Vitamin B12-dependent ribonucleotide reductase (EC 1.17.4.1) (BT_2145) in Bacteroides thetaiotaomicron

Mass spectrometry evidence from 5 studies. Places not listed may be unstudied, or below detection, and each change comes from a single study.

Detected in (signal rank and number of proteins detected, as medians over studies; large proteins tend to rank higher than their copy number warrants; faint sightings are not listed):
- cultured cells: rank 300 of 1900 (4 studies, 74 to 420)
- cultured cells (Bacteroides thetaiotaomicron with Agathobacter rectalis): rank 410 of 2000 (1 study)

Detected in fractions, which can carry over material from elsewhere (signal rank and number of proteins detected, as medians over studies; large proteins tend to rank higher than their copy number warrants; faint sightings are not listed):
- cultured cells, membranes: rank 740 of 3200 (1 study)

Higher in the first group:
- rokA deletion in ppGpp0 background vs ppGpp0 alone — whole cells of Bacteroides thetaiotaomicron VPI-5482 — 1.9-fold (n=6)

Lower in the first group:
- egg-white protein vs yeast protein as sole carbon source — Bacteroides thetaiotaomicron VPI-5482 cultures in minimal medium — 1.9-fold (n=4)